# yciO – Uncharacterized protein YciO, Escherichia coli

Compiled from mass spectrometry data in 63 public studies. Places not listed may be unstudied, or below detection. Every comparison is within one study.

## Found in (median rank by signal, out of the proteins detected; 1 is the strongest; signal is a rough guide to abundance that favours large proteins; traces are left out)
- cultured cells (Escherichia coli with Escherichia phage hildybeyeler) — no. 400 of 2400 (1 study)
- biofilm — no. 570 of 2100 (2 studies, 530 to 620)
- cultured cells (Escherichia coli with Piromyces finnis) — no. 570 of 1600 (1 study)
- adhered cells — no. 480 of 1000 (1 study)
- cultured cells — no. 630 of 1800 (55 studies, middle half 540 to 780)
- cultured cells (Escherichia coli with Eggerthella lenta) — no. 550 of 1300 (1 study)
- cultured cells (Escherichia coli with Escherichia virus T7) — no. 1100 of 2700 (1 study)

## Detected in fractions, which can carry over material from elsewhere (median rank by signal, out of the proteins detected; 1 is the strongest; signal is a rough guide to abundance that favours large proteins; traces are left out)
- cultured cells, insoluble fraction — no. 350 of 2200 (1 study)
- cultured cells, soluble fraction — no. 440 of 2100 (1 study)
- cultured cells, protein aggregates — no. 630 of 2400 (1 study)

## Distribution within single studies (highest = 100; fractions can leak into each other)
- fractions of cultured cells: membrane vesicles, gradient fraction 8 100, membrane vesicles 96, membrane vesicles, gradient fraction 7 71, membranes 69, down to membrane vesicles, gradient fraction 3 26

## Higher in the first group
- early stationary phase vs exponential phase, in Escherichia coli K-12 DH5α cells grown in M9LB medium: 1.5x (n=3)
- early stationary phase vs exponential phase, in OOPS interphase (protein-RNA adducts) from UV-cross-linked Escherichia coli K-12 DH5α cells grown in M9LB medium: 1.8x (n=3)

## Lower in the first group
- hfq deletion vs wild type, in Escherichia coli K-12 MG1655 cells grown in Gutnick minimal medium and nitrogen-starved for 24 h: 2.1x (n=3)
- evolved K4Me1 vs K4e parental strain, during mevalonate production, in engineered formatotrophic Escherichia coli K4 strains carrying the mevalonate pathway plasmid: 1.6x (n=4)
- evolved K4Me2 vs K4e parental strain, during mevalonate production, in engineered formatotrophic Escherichia coli K4 strains carrying the mevalonate pathway plasmid: 2.2x (n=4)
- glucose plus casamino acids vs glucose only, strain LY177, in Escherichia coli cells grown in M9 minimal medium: 1.6x (n=3)

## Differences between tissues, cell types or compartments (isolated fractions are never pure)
- Tris/Triton X-100-soluble fraction vs Tris-soluble fraction, in Escherichia coli K-12 MG1655 cells grown in LB to early stationary phase: quantified only in Tris-soluble (n=3)
- outer membrane vesicles vs parent whole bacteria, in Escherichia coli cultured cells: 2x higher (n=3)